Paracoccidioides brasiliensis PADG_01372 (Mannitol-1-phosphate 5-dehydrogenase)

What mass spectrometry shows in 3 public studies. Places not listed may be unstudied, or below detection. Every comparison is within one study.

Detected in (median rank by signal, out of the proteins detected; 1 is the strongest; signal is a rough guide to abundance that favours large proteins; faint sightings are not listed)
- cultured cells; no. 47 of 1000 (2 studies, 43 to 51)
- yeast cells; no. 76 of 1200 (1 study)

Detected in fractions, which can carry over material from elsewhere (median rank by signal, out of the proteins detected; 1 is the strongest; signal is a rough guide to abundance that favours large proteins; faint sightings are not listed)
- cultured cells, extracellular vesicles; no. 160 of 660 (1 study)